Title: Ras-related protein Rab-10 (RAB10), Gallus gallus [Q5ZIT5]

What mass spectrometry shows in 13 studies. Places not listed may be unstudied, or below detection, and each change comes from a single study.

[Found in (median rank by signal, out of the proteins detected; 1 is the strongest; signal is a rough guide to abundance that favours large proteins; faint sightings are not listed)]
chondrogenic micromass culture | rank 92 of 5900 (1 study)
liver | rank 490 of 5300 (1 study)
brain | rank 920 of 6300 (1 study)
DF-1 cells | rank 660 of 2800 (1 study)
DF-1 cells (Gallus gallus with Infectious bursal disease virus) | rank 690 of 2900 (1 study)
embryonic fibroblasts | rank 620 of 2300 (1 study)
DT40 cells | rank 1100 of 5100 (2 studies, 840 to 1400)
upper beak epithelium | rank 660 of 1500 (1 study)
breast muscle | rank 610 of 1300 (1 study)
egg tooth | rank 650 of 1400 (1 study)
midbrain | rank 2100 of 5800 (1 study)
bursa of Fabricius (Gallus gallus with Reticuloendotheliosis virus) | rank 2200 of 5600 (1 study)

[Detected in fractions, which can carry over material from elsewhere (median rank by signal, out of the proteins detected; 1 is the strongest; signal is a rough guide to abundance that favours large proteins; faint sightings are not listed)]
pectoralis major muscle, sarcoplasmic reticulum | rank 240 of 1700 (1 study)

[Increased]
chondrogenic micromass cultures from chicken embryonic limb bud chondroprogenitor cells | day 15 vs day 1 of chondrogenic culture | 2x (n=3)
chondrogenic micromass cultures from chicken embryonic limb bud chondroprogenitor cells | day 6 vs day 1 of chondrogenic culture | 1.8x (n=3)

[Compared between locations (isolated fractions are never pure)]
Gallus gallus embryo cells | migrasomes (collagen) vs cell body | 2.2x higher (n=3)